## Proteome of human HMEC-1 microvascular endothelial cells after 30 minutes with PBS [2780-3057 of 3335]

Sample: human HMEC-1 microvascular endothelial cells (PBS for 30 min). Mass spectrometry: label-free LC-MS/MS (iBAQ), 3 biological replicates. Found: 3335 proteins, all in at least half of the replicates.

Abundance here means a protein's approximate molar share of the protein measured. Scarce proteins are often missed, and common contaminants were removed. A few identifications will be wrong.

EIF1B (Eukaryotic translation initiation factor 1b) [O60739]: 7.4 ppm, detected in 2 of 3; SMARCC2 (SWI/SNF complex subunit SMARCC2) [Q8TAQ2]: 7.4 ppm; NELFA (Negative elongation factor A) [Q9H3P2]: 7.4 ppm; ASL (Argininosuccinate lyase) [P04424]: 7.4 ppm; NUDCD3 (NudC domain-containing protein 3) [Q8IVD9]: 7.4 ppm; HYCC1 (Hyccin) [Q9BYI3]: 7.4 ppm; TRIOBP (TRIO and F-actin-binding protein) [Q9H2D6]: 7.3 ppm; HSPA4L (Heat shock 70 kDa protein 4L) [O95757]: 7.3 ppm; ERCC6L (DNA excision repair protein ERCC-6-like) [Q2NKX8]: 7.3 ppm; HS2ST1 (Heparan sulfate 2-O-sulfotransferase 1) [Q7LGA3]: 7.3 ppm; AMPD2 (AMP deaminase 2) [Q01433]: 7.2 ppm; EXOSC10 (Exosome complex component 10) [Q01780]: 7.2 ppm; SPATS2 (Spermatogenesis-associated serine-rich protein 2) [Q86XZ4]: 7.2 ppm; SMG9 (Nonsense-mediated mRNA decay factor SMG9) [Q9H0W8]: 7.2 ppm; SMAD5/SMAD1 (Mothers against decapentaplegic homolog 5) [Q99717]: 7.2 ppm; ECD (Protein ecdysoneless homolog) [O95905]: 7.1 ppm; XPO4 (Exportin-4) [Q9C0E2]: 7.1 ppm; DAXX (Death domain-associated protein 6) [Q9UER7]: 7.1 ppm; SRC (Proto-oncogene tyrosine-protein kinase Src) [P12931]: 7.1 ppm; PIH1D1 (PIH1 domain-containing protein 1) [Q9NWS0]: 7.1 ppm; TNS1 (Tensin-1) [Q9HBL0]: 7.1 ppm; PPOX (Protoporphyrinogen oxidase) [P50336]: 7 ppm.
ASCC3 (Activating signal cointegrator 1 complex subunit 3) [Q8N3C0]: 7 ppm; ICAM1 (Intercellular adhesion molecule 1) [P05362]: 7 ppm; MAP3K20 (Mitogen-activated protein kinase kinase kinase 20) [Q9NYL2]: 7 ppm; PLCB3 (1-phosphatidylinositol 4,5-bisphosphate phosphodiesterase beta-3) [Q01970]: 7 ppm; RRP15 (RRP15-like protein) [Q9Y3B9]: 7 ppm; MSH3 (DNA mismatch repair protein Msh3) [P20585]: 7 ppm; NDUFS2 (NADH dehydrogenase [ubiquinone] iron-sulfur protein 2, mitochondrial) [O75306]: 6.9 ppm; CTNNA2 (Catenin alpha-2) [P26232]: 6.9 ppm; ACTR10 (Actin-related protein 10) [Q9NZ32]: 6.9 ppm; IPO8 (Importin-8) [O15397]: 6.9 ppm; STIM1 (Stromal interaction molecule 1) [Q13586]: 6.9 ppm; AKAP8L (A-kinase anchor protein 8-like) [Q9ULX6]: 6.9 ppm; DHX38 (Pre-mRNA-splicing factor ATP-dependent RNA helicase PRP16) [Q92620]: 6.9 ppm; NIT1 (Deaminated glutathione amidase) [Q86X76]: 6.8 ppm; NDUFV1 (NADH dehydrogenase [ubiquinone] flavoprotein 1, mitochondrial) [P49821]: 6.8 ppm; PPP1R2B/PPP1R2 (Protein phosphatase inhibitor 2 family member B) [Q6NXS1]: 6.7 ppm, detected in 2 of 3; MFSD10 (Major facilitator superfamily domain-containing protein 10) [Q14728]: 6.7 ppm; GGA2 (ADP-ribosylation factor-binding protein GGA2) [Q9UJY4]: 6.7 ppm; GMPR2 (GMP reductase 2) [Q9P2T1]: 6.7 ppm; MYO5A (Unconventional myosin-Va) [Q9Y4I1]: 6.7 ppm; EPS8 (Epidermal growth factor receptor kinase substrate 8) [Q12929]: 6.7 ppm; PTGFRN (Prostaglandin F2 receptor negative regulator) [Q9P2B2]: 6.7 ppm.
OCIAD1 (OCIA domain-containing protein 1) [Q9NX40]: 6.7 ppm; DLGAP4 (Disks large-associated protein 4) [Q9Y2H0]: 6.6 ppm; COQ9 (Ubiquinone biosynthesis protein COQ9, mitochondrial) [O75208]: 6.6 ppm; UBR7 (Putative E3 ubiquitin-protein ligase UBR7) [Q8N806]: 6.6 ppm, detected in 2 of 3; MICU2 (Calcium uptake protein 2, mitochondrial) [Q8IYU8]: 6.6 ppm; WDR6 (tRNA (34-2'-O)-methyltransferase regulator WDR6) [Q9NNW5]: 6.6 ppm; NEMF (Ribosome quality control complex subunit NEMF) [O60524]: 6.6 ppm; ZWINT (Outer kinetochore KNL1 complex subunit ZWINT) [O95229]: 6.6 ppm; CDK9 (Cyclin-dependent kinase 9) [P50750]: 6.6 ppm; NHERF2 (Na(+)/H(+) exchange regulatory cofactor NHE-RF2) [Q15599]: 6.6 ppm; FANCA (Fanconi anemia group A protein) [O15360]: 6.5 ppm; CCDC85C (Coiled-coil domain-containing protein 85C) [A6NKD9]: 6.5 ppm; THEM6 (Protein THEM6) [Q8WUY1]: 6.5 ppm; CYP51A1 (Lanosterol 14-alpha demethylase) [Q16850]: 6.5 ppm; ATP6V0A1 (V-type proton ATPase 116 kDa subunit a 1) [Q93050]: 6.5 ppm; CTTNBP2NL (CTTNBP2 N-terminal-like protein) [Q9P2B4]: 6.4 ppm; MACF1 (Microtubule-actin cross-linking factor 1, isoforms 1/2/3/4/5) [Q9UPN3]: 6.4 ppm; DHX16 (Pre-mRNA-splicing factor ATP-dependent RNA helicase DHX16) [O60231]: 6.4 ppm; ALG1 (Chitobiosyldiphosphodolichol beta-mannosyltransferase) [Q9BT22]: 6.4 ppm; ALDH6A1 (Methylmalonate-semialdehyde/malonate-semialdehyde dehydrogenase [acylating], mitochondrial) [Q02252]: 6.3 ppm; CUL4A (Cullin-4A) [Q13619]: 6.3 ppm; NKTR (NK-tumor recognition protein) [P30414]: 6.3 ppm.
NAA25 (N-alpha-acetyltransferase 25, NatB auxiliary subunit) [Q14CX7]: 6.3 ppm; MINPP1 (Multiple inositol polyphosphate phosphatase 1) [Q9UNW1]: 6.3 ppm; KNSTRN (Small kinetochore-associated protein) [Q9Y448]: 6.3 ppm; CASP2 (Caspase-2) [P42575]: 6.3 ppm; CSNK1D/CSNK1E (Casein kinase I isoform delta) [P48730]: 6.3 ppm; ZFPL1 (Zinc finger protein-like 1) [O95159]: 6.2 ppm; ANO10 (Anoctamin-10) [Q9NW15]: 6.2 ppm; VAMP7 (Vesicle-associated membrane protein 7) [P51809]: 6.2 ppm; PTPN14 (Tyrosine-protein phosphatase non-receptor type 14) [Q15678]: 6.2 ppm; GOLGA3 (Golgin subfamily A member 3) [Q08378]: 6.2 ppm; EPHB2 (Ephrin type-B receptor 2) [P29323]: 6.2 ppm; GTSE1 (G2 and S phase-expressed protein 1) [Q9NYZ3]: 6.2 ppm; HIP1 (Huntingtin-interacting protein 1) [O00291]: 6.2 ppm; CTR9 (RNA polymerase-associated protein CTR9 homolog) [Q6PD62]: 6.2 ppm; CCS (Copper chaperone for superoxide dismutase) [O14618]: 6.1 ppm, detected in 2 of 3; TUBA4A (Tubulin alpha-4A chain) [P68366]: 6 ppm; TBC1D23 (TBC1 domain family member 23) [Q9NUY8]: 6 ppm; PREPL (Prolyl endopeptidase-like) [Q4J6C6]: 6 ppm; XAB2 (Pre-mRNA-splicing factor SYF1) [Q9HCS7]: 6 ppm; NCDN (Neurochondrin) [Q9UBB6]: 6 ppm; MRPS2 (Small ribosomal subunit protein uS2m) [Q9Y399]: 6 ppm; TNS3 (Tensin-3) [Q68CZ2]: 6 ppm.
P3H4 (Endoplasmic reticulum protein SC65) [Q92791]: 6 ppm; WBP11 (WW domain-binding protein 11) [Q9Y2W2]: 6 ppm; AHNAK2 (Protein AHNAK2) [Q8IVF2]: 5.9 ppm; SCPEP1 (Retinoid-inducible serine carboxypeptidase) [Q9HB40]: 5.9 ppm; RABEP2 (Rab GTPase-binding effector protein 2) [Q9H5N1]: 5.9 ppm; CENPV (Centromere protein V) [Q7Z7K6]: 5.9 ppm, detected in 2 of 3; VAV2 (Guanine nucleotide exchange factor VAV2) [P52735]: 5.9 ppm; PANK4 (4'-phosphopantetheine phosphatase) [Q9NVE7]: 5.9 ppm; LRCH3 (DISP complex protein LRCH3) [Q96II8]: 5.9 ppm; STX8 (Syntaxin-8) [Q9UNK0]: 5.9 ppm; MYO18A (Unconventional myosin-XVIIIa) [Q92614]: 5.8 ppm; GGA1 (ADP-ribosylation factor-binding protein GGA1) [Q9UJY5]: 5.8 ppm; ZC3HC1 (Zinc finger C3HC-type protein 1) [Q86WB0]: 5.8 ppm; POLD3 (DNA polymerase delta subunit 3) [Q15054]: 5.8 ppm; COG3 (Conserved oligomeric Golgi complex subunit 3) [Q96JB2]: 5.8 ppm; HPF1 (Histone PARylation factor 1) [Q9NWY4]: 5.8 ppm; TERF2IP (Telomeric repeat-binding factor 2-interacting protein 1) [Q9NYB0]: 5.8 ppm; SMCHD1 (Structural maintenance of chromosomes flexible hinge domain-containing protein 1) [A6NHR9]: 5.8 ppm; DCP1A (mRNA-decapping enzyme 1A) [Q9NPI6]: 5.8 ppm; WASHC4 (WASH complex subunit 4) [Q2M389]: 5.8 ppm; RACGAP1 (Rac GTPase-activating protein 1) [Q9H0H5]: 5.7 ppm; BCAM (Basal cell adhesion molecule) [P50895]: 5.7 ppm.
TBC1D5 (TBC1 domain family member 5) [Q92609]: 5.7 ppm; BOP1 (Ribosome biogenesis protein BOP1) [Q14137]: 5.7 ppm; NF2 (Merlin) [P35240]: 5.7 ppm; PRMT3 (Protein arginine N-methyltransferase 3) [O60678]: 5.7 ppm; ELP3 (Elongator complex protein 3) [Q9H9T3]: 5.7 ppm; OSBPL11 (Oxysterol-binding protein-related protein 11) [Q9BXB4]: 5.7 ppm; TMTC3 (Protein O-mannosyl-transferase TMTC3) [Q6ZXV5]: 5.7 ppm; ARPIN (Arpin) [Q7Z6K5]: 5.7 ppm; ARMC8 (Armadillo repeat-containing protein 8) [Q8IUR7]: 5.7 ppm; CDK7 (Cyclin-dependent kinase 7) [P50613]: 5.6 ppm; CEP97 (Centrosomal protein of 97 kDa) [Q8IW35]: 5.6 ppm; CCDC86 (Coiled-coil domain-containing protein 86) [Q9H6F5]: 5.6 ppm; PIP4K2C (Phosphatidylinositol 5-phosphate 4-kinase type-2 gamma) [Q8TBX8]: 5.6 ppm; GPC1 (Glypican-1) [P35052]: 5.6 ppm; UBXN4 (UBX domain-containing protein 4) [Q92575]: 5.6 ppm; WASHC5 (WASH complex subunit 5) [Q12768]: 5.6 ppm; ANAPC2 (Anaphase-promoting complex subunit 2) [Q9UJX6]: 5.6 ppm; GOSR1 (Golgi SNAP receptor complex member 1) [O95249]: 5.5 ppm; PDPR (Pyruvate dehydrogenase phosphatase regulatory subunit, mitochondrial) [Q8NCN5]: 5.5 ppm; SLC44A2 (Choline transporter-like protein 2) [Q8IWA5]: 5.5 ppm; DOCK7 (Dedicator of cytokinesis protein 7) [Q96N67]: 5.5 ppm; RDH14 (Retinol dehydrogenase 14) [Q9HBH5]: 5.5 ppm.
EIF4G3 (Eukaryotic translation initiation factor 4 gamma 3) [O43432]: 5.5 ppm; SULT1A1/SULT1A2 (Sulfotransferase 1A1) [P50225]: 5.5 ppm; NUP98 (Nuclear pore complex protein Nup98-Nup96) [P52948]: 5.4 ppm; ATP6AP1 (V-type proton ATPase subunit S1) [Q15904]: 5.4 ppm; FCF1 (rRNA-processing protein FCF1 homolog) [Q9Y324]: 5.4 ppm, detected in 2 of 3; NECAP1 (Adaptin ear-binding coat-associated protein 1) [Q8NC96]: 5.4 ppm; LGALS8 (Galectin-8) [O00214]: 5.4 ppm; RRS1 (Ribosome biogenesis regulatory protein homolog) [Q15050]: 5.3 ppm; MRPS9 (Small ribosomal subunit protein uS9m) [P82933]: 5.3 ppm; TCERG1 (Transcription elongation regulator 1) [O14776]: 5.3 ppm; MASTL (Serine/threonine-protein kinase greatwall) [Q96GX5]: 5.3 ppm; FKBP15 (FK506-binding protein 15) [Q5T1M5]: 5.3 ppm; STK38 (Serine/threonine-protein kinase 38) [Q15208]: 5.2 ppm; STX18 (Syntaxin-18) [Q9P2W9]: 5.2 ppm; CLPTM1L (Lipid scramblase CLPTM1L) [Q96KA5]: 5.2 ppm; ACY1 (Aminoacylase-1) [Q03154]: 5.2 ppm; MEST (Mesoderm-specific transcript homolog protein) [Q5EB52]: 5.2 ppm; CES2 (Cocaine esterase) [O00748]: 5.2 ppm; GOLGB1 (Golgin subfamily B member 1) [Q14789]: 5.2 ppm; VPS26C (Vacuolar protein sorting-associated protein 26C) [O14972]: 5.2 ppm; LNPK (Endoplasmic reticulum junction formation protein lunapark) [Q9C0E8]: 5.2 ppm; BABAM1 (BRISC and BRCA1-A complex member 1) [Q9NWV8]: 5.1 ppm.
LRRC58 (Leucine-rich repeat-containing protein 58) [Q96CX6]: 5.1 ppm; LRRC8A (Volume-regulated anion channel subunit LRRC8A) [Q8IWT6]: 5.1 ppm; SMC3 (Structural maintenance of chromosomes protein 3) [Q9UQE7]: 5.1 ppm; UBE4A (Ubiquitin conjugation factor E4 A) [Q14139]: 5.1 ppm; GSTM2 (Glutathione S-transferase Mu 2) [P28161]: 5.1 ppm; RAPH1 (Ras-associated and pleckstrin homology domains-containing protein 1) [Q70E73]: 5.1 ppm; NUP160 (Nuclear pore complex protein Nup160) [Q12769]: 5.1 ppm; HSDL1 (Inactive hydroxysteroid dehydrogenase-like protein 1) [Q3SXM5]: 5.1 ppm; PATL1 (Protein PAT1 homolog 1) [Q86TB9]: 5.1 ppm; CLASP1 (CLIP-associating protein 1) [Q7Z460]: 5.1 ppm; DUSP12 (Dual specificity protein phosphatase 12) [Q9UNI6]: 5.1 ppm; OSBPL6 (Oxysterol-binding protein-related protein 6) [Q9BZF3]: 5 ppm; SLC27A4 (Long-chain fatty acid transport protein 4) [Q6P1M0]: 5 ppm; EARS2 (Nondiscriminating glutamyl-tRNA synthetase EARS2, mitochondrial) [Q5JPH6]: 5 ppm; DHRS4/DHRS4L1 (Dehydrogenase/reductase SDR family member 4) [Q9BTZ2]: 5 ppm; CMTR1 (Cap-specific mRNA (nucleoside-2'-O-)-methyltransferase 1) [Q8N1G2]: 5 ppm; FNDC3B (Fibronectin type III domain-containing protein 3B) [Q53EP0]: 5 ppm; ACADS (Short-chain specific acyl-CoA dehydrogenase, mitochondrial) [P16219]: 5 ppm; PNO1 (RNA-binding protein PNO1) [Q9NRX1]: 5 ppm; PDS5A (Sister chromatid cohesion protein PDS5 homolog A) [Q29RF7]: 4.9 ppm; POP1 (Ribonucleases P/MRP protein subunit POP1) [Q99575]: 4.9 ppm; TNC (Tenascin) [P24821]: 4.9 ppm.
PRIM1 (DNA primase small subunit) [P49642]: 4.9 ppm; MICALL1 (MICAL-like protein 1) [Q8N3F8]: 4.9 ppm; REPS1 (RalBP1-associated Eps domain-containing protein 1) [Q96D71]: 4.9 ppm; TTC27 (Tetratricopeptide repeat protein 27) [Q6P3X3]: 4.9 ppm; THUMPD3 (tRNA (guanine(6)-N(2))-methyltransferase THUMP3) [Q9BV44]: 4.9 ppm; ITCH (E3 ubiquitin-protein ligase Itchy homolog) [Q96J02]: 4.8 ppm; TACC1 (Transforming acidic coiled-coil-containing protein 1) [O75410]: 4.8 ppm; RNF20 (E3 ubiquitin-protein ligase BRE1A) [Q5VTR2]: 4.8 ppm; NNT (NAD(P) transhydrogenase, mitochondrial) [Q13423]: 4.8 ppm; PIGK (GPI-anchor transamidase) [Q92643]: 4.8 ppm; NTPCR (Cancer-related nucleoside-triphosphatase) [Q9BSD7]: 4.8 ppm, detected in 2 of 3; COIL (Coilin) [P38432]: 4.8 ppm; TRMT6 (tRNA (adenine(58)-N(1))-methyltransferase non-catalytic subunit TRM6) [Q9UJA5]: 4.7 ppm; DCBLD2 (Discoidin, CUB and LCCL domain-containing protein 2) [Q96PD2]: 4.7 ppm; CPNE2 (Copine-2) [Q96FN4]: 4.7 ppm; LPCAT2 (Lysophosphatidylcholine acyltransferase 2) [Q7L5N7]: 4.7 ppm; PIGT (GPI-anchor transamidase component PIGT) [Q969N2]: 4.7 ppm; EPB41L1 (Band 4.1-like protein 1) [Q9H4G0]: 4.7 ppm; TBC1D24 (TBC1 domain family member 24) [Q9ULP9]: 4.7 ppm; PNN (Pinin) [Q9H307]: 4.6 ppm; SEL1L (Protein sel-1 homolog 1) [Q9UBV2]: 4.6 ppm; RAF1/BRAF (RAF proto-oncogene serine/threonine-protein kinase) [P04049]: 4.6 ppm.
PUM2 (Pumilio homolog 2) [Q8TB72]: 4.6 ppm; VPS35L (VPS35 endosomal protein-sorting factor-like) [Q7Z3J2]: 4.6 ppm; MAN2A1 (Alpha-mannosidase 2) [Q16706]: 4.6 ppm; SAAL1 (Protein SAAL1) [Q96ER3]: 4.5 ppm; TBC1D2 (TBC1 domain family member 2A) [Q9BYX2]: 4.5 ppm; HECTD1 (E3 ubiquitin-protein ligase HECTD1) [Q9ULT8]: 4.5 ppm; ECHDC1 (Ethylmalonyl-CoA decarboxylase) [Q9NTX5]: 4.5 ppm; CDK17/CDK16 (Cyclin-dependent kinase 17) [Q00537]: 4.5 ppm; TAP2 (Antigen peptide transporter 2) [Q03519]: 4.5 ppm; NOL9 (Polynucleotide 5'-hydroxyl-kinase NOL9) [Q5SY16]: 4.4 ppm; SNX8 (Sorting nexin-8) [Q9Y5X2]: 4.4 ppm; SKIC3 (Superkiller complex protein 3) [Q6PGP7]: 4.4 ppm; NDUFA9 (NADH dehydrogenase [ubiquinone] 1 alpha subcomplex subunit 9, mitochondrial) [Q16795]: 4.4 ppm; NOL10 (Nucleolar protein 10) [Q9BSC4]: 4.4 ppm; PIP5K1A (Phosphatidylinositol 4-phosphate 5-kinase type-1 alpha) [Q99755]: 4.4 ppm; APP (Amyloid-beta precursor protein) [P05067]: 4.4 ppm; SPDL1 (Protein Spindly) [Q96EA4]: 4.3 ppm; CSNK1G2/CSNK1G1/CSNK1G3 (Casein kinase I isoform gamma-2) [P78368]: 4.3 ppm; GLMN (Glomulin) [Q92990]: 4.3 ppm; ASAP1 (Arf-GAP with SH3 domain, ANK repeat and PH domain-containing protein 1) [Q9ULH1]: 4.3 ppm; NME7 (Nucleoside diphosphate kinase homolog 7) [Q9Y5B8]: 4.3 ppm; IWS1 (Protein IWS1 homolog) [Q96ST2]: 4.3 ppm.
AFG2A (ATPase family gene 2 protein homolog A) [Q8NB90]: 4.3 ppm; COG7 (Conserved oligomeric Golgi complex subunit 7) [P83436]: 4.3 ppm; SMARCA5 (SWI/SNF-related matrix-associated actin-dependent regulator of chromatin subfamily A member 5) [O60264]: 4.2 ppm; STAT5B (Signal transducer and activator of transcription 5B) [P51692]: 4.2 ppm; SLC1A4 (Neutral amino acid transporter A) [P43007]: 4.2 ppm; WDR43 (WD repeat-containing protein 43) [Q15061]: 4.2 ppm; ECT2 (Protein ECT2) [Q9H8V3]: 4.2 ppm; DST (Dystonin) [Q03001]: 4.2 ppm; ATP2C1 (Calcium-transporting ATPase type 2C member 1) [P98194]: 4.2 ppm; AQR (RNA helicase aquarius) [O60306]: 4.2 ppm; UBE3A (Ubiquitin-protein ligase E3A) [Q05086]: 4.2 ppm; DNAJC13 (DnaJ homolog subfamily C member 13) [O75165]: 4.2 ppm; PRRC2A (Protein PRRC2A) [P48634]: 4.2 ppm; CASP4/CASP5 (Caspase-4) [P49662]: 4.2 ppm; LZTFL1 (Leucine zipper transcription factor-like protein 1) [Q9NQ48]: 4.1 ppm, detected in 2 of 3; DIMT1 (Dimethyladenosine transferase) [Q9UNQ2]: 4.1 ppm; EMC3 (ER membrane protein complex subunit 3) [Q9P0I2]: 4.1 ppm; SYNPO (Synaptopodin) [Q8N3V7]: 4.1 ppm; CLTCL1 (Clathrin heavy chain 2) [P53675]: 4 ppm; RBM27 (RNA-binding protein 27) [Q9P2N5]: 4 ppm; MAD1L1 (Mitotic spindle assembly checkpoint protein MAD1) [Q9Y6D9]: 4 ppm; TBL3 (Transducin beta-like protein 3) [Q12788]: 4 ppm.
STK3 (Serine/threonine-protein kinase 3) [Q13188]: 4 ppm; NES (Nestin) [P48681]: 4 ppm; PBXIP1 (Pre-B-cell leukemia transcription factor-interacting protein 1) [Q96AQ6]: 3.9 ppm; ASPM (Abnormal spindle-like microcephaly-associated protein) [Q8IZT6]: 3.9 ppm; ELP2 (Elongator complex protein 2) [Q6IA86]: 3.9 ppm; DDX27 (Probable ATP-dependent RNA helicase DDX27) [Q96GQ7]: 3.9 ppm; MPHOSPH10 (U3 small nucleolar ribonucleoprotein protein MPP10) [O00566]: 3.9 ppm; XRCC1 (DNA repair protein XRCC1) [P18887]: 3.9 ppm; NT5DC2 (5'-nucleotidase domain-containing protein 2) [Q9H857]: 3.9 ppm; CD274 (Programmed cell death 1 ligand 1) [Q9NZQ7]: 3.9 ppm; UBXN6 (UBX domain-containing protein 6) [Q9BZV1]: 3.9 ppm; USP48 (Ubiquitin carboxyl-terminal hydrolase 48) [Q86UV5]: 3.9 ppm; KDM1A (Lysine-specific histone demethylase 1A) [O60341]: 3.9 ppm; PLPBP (Pyridoxal phosphate homeostasis protein) [O94903]: 3.8 ppm, detected in 2 of 3; FAM118B (Protein FAM118B) [Q9BPY3]: 3.8 ppm; NEXN (Nexilin) [Q0ZGT2]: 3.8 ppm; COG8 (Conserved oligomeric Golgi complex subunit 8) [Q96MW5]: 3.8 ppm; RSF1 (Remodeling and spacing factor 1) [Q96T23]: 3.8 ppm; RCL1 (RNA 3'-terminal phosphate cyclase-like protein) [Q9Y2P8]: 3.8 ppm; STARD13 (StAR-related lipid transfer protein 13) [Q9Y3M8]: 3.7 ppm; RRP12 (RRP12-like protein) [Q5JTH9]: 3.7 ppm; EGFR (Epidermal growth factor receptor) [P00533]: 3.7 ppm.
HELLS (Lymphoid-specific helicase) [Q9NRZ9]: 3.7 ppm; SLC25A4 (ADP/ATP translocase 1) [P12235]: 3.7 ppm; ARFGEF1 (Brefeldin A-inhibited guanine nucleotide-exchange protein 1) [Q9Y6D6]: 3.7 ppm; NOTCH2 (Neurogenic locus notch homolog protein 2) [Q04721]: 3.7 ppm; VPS33A (Vacuolar protein sorting-associated protein 33A) [Q96AX1]: 3.7 ppm; ASPSCR1 (Tether containing UBX domain for GLUT4) [Q9BZE9]: 3.7 ppm; HECTD3 (E3 ubiquitin-protein ligase HECTD3) [Q5T447]: 3.7 ppm; ADAR (Double-stranded RNA-specific adenosine deaminase) [P55265]: 3.7 ppm; MPP1 (55 kDa erythrocyte membrane protein) [Q00013]: 3.6 ppm; COL1A1 (Collagen alpha-1(I) chain) [P02452]: 3.6 ppm; RABGGTA (Geranylgeranyl transferase type-2 subunit alpha) [Q92696]: 3.6 ppm; ZC3H14 (Zinc finger CCCH domain-containing protein 14) [Q6PJT7]: 3.6 ppm; AGPAT3 (1-acyl-sn-glycerol-3-phosphate acyltransferase gamma) [Q9NRZ7]: 3.6 ppm; EXOC3 (Exocyst complex component 3) [O60645]: 3.6 ppm.